VIT_14s0066g00180 – Ras-related protein RABB1b, Vitis vinifera [D7TWF7]

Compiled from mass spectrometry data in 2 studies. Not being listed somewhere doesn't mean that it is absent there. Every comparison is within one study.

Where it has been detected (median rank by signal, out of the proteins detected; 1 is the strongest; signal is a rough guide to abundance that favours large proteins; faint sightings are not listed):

leaf petiole (Vitis vinifera with Grapevine red blotch virus): rank 1200 of 4000 (1 study)
leaf petiole: rank 1200 of 3900 (1 study)
leaf (Vitis vinifera with Grapevine red blotch virus): rank 1300 of 3000 (1 study)
leaf: rank 1400 of 2900 (1 study)

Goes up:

berry mesocarp of Niagara Rosada grapevine | post-veraison vs pre-veraison | 4.3x (n=3)
berry mesocarp of Niagara Rosada grapevine | post-veraison vs veraison | 2.8x (n=3)